Caenorhabditis elegans nduf-7 – Probable NADH dehydrogenase [ubiquinone] iron-sulfur protein 7, mitochondrial

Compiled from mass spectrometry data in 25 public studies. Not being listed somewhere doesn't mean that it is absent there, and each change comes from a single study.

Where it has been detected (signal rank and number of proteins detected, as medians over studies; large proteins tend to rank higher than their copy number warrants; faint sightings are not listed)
whole body | rank 610 of 5100 (7 studies, 390 to 1000)
L4 larva | rank 650 of 3800 (2 studies, 610 to 700)
whole organism | rank 690 of 4100 (6 studies, 450 to 1400)
larva | rank 630 of 3300 (1 study)
dauer larva | rank 670 of 3100 (1 study)
whole animal | rank 870 of 5000 (3 studies, 520 to 1100)
adult worm | rank 580 of 2100 (1 study)
intestine | rank 710 of 2100 (1 study)
young adult | rank 1200 of 5200 (2 studies, 1000 to 1300)
gonad | rank 820 of 2500 (1 study)
gravid adult | rank 2200 of 3400 (1 study)

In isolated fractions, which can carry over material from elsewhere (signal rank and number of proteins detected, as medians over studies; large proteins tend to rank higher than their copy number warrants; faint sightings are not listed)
whole animal, polysomes | rank 300 of 2900 (1 study)
L4 larva, mitochondria | rank 450 of 5900 (1 study)
whole animal, insoluble fraction | rank 640 of 3900 (1 study)

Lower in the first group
adult day 10 vs adult day 1 [single whole adult Caenorhabditis elegans worms]: 2.4x (n=10)
adult day 10 vs adult day 5 [single whole adult Caenorhabditis elegans worms]: 1.9x (n=10)
day 5 vs day 1 of adulthood, wild type [whole adult C. elegans worms]: 2.6x (n=4)
day 15 vs day 1 of adulthood, wild type [whole adult C. elegans worms]: 2.5x (n=4)

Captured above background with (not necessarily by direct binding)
ENDU-2::EGFP pull-down vs control pull-down [anti-GFP immunoprecipitates from Caenorhabditis elegans animals]: quantified only in ENDU-2 IP (n=2)

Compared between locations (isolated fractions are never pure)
gonad vs intestine, tissue pooled from five worms [Caenorhabditis elegans]: 2.1x lower (n=4)